== SM 40:3;O2 ==

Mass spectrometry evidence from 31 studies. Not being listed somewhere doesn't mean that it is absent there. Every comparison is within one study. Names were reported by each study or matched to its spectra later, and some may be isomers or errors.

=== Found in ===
blood plasma (Homo sapiens)	7 studies
blood plasma (Mus musculus)	6 studies
blood serum (Homo sapiens)	3 studies
blood serum (Mus musculus)	2 studies
blood serum (Rattus norvegicus)	2 studies
skeletal muscle (Danio rerio)	1 study
K562 cells (Homo sapiens)	1 study
subcutaneous adipose tissue (Homo sapiens)	1 study
visceral adipose tissue (Homo sapiens)	1 study
liver (Homo sapiens)	1 study
pluripotent stem cells (Homo sapiens)	1 study
blood (Homo sapiens)	1 study
HT-1080 cells (Homo sapiens)	1 study
blood serum (Mus musculus with Toxoplasma gondii)	1 study
liver (Mus musculus)	1 study
heart ventricle (Mus musculus)	1 study
mPDAC1 cells (Mus musculus)	1 study
pancreatic cancer cells (Mus musculus)	1 study
bone marrow-derived macrophages (Mus musculus)	1 study
blood serum (Oncorhynchus mykiss)	1 study
blood plasma (Rattus norvegicus)	1 study

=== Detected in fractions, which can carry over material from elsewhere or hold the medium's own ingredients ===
skeletal muscle, mitochondria (Homo sapiens)	1 study

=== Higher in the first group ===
trans-unsaturated vs cis-unsaturated high-fat diet, no myriocin — plasma of Ldlr-/- mice fed a 60% high-fat diet for 16 weeks — 2-fold (n=5)
trans fat high-fat diet vs cis fat high-fat diet — blood plasma of Ldlr-/- mice fed a high-fat diet — 1.8-fold (n=10)

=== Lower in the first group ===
db/db diabetic vs db/m control, both at daytime (ZT5) — EDTA blood plasma of 10-month-old male db/db mice vs EDTA blood plasma of 10-month-old male db/m mice — 2.1-fold (n=4)
db/db diabetic vs db/m control, both at night (ZT17) — EDTA blood plasma of 10-month-old male db/db mice vs EDTA blood plasma of 10-month-old male db/m mice — 2.8-fold (n=3)
high-fat diet vs low-fat control diet, after meal — blood plasma of rats fed a high-fat diet vs blood plasma of rats fed a low-fat control diet — 2.2-fold (n=10)
alkylglycerol diet vs standard chow, in dilated cardiomyopathy — blood plasma of 26-week-old female mice — 2-fold (n=7)
alkylglycerol diet vs standard chow, in non-transgenic mice — blood plasma of 26-week-old female mice — 2.7-fold (n=11)
streptozotocin-induced diabetes (16 weeks) vs non-diabetic vehicle — blood plasma of adult male FVB/NJ mice — 4.1-fold (n=6)
alpha-eleostearic acid (50 uM, 24 h) vs vehicle, in TIFM — mouse pancreatic ductal adenocarcinoma mPDAC1 cells cultured in tumor interstitial fluid medium (TIFM) — 1.7-fold (n=3)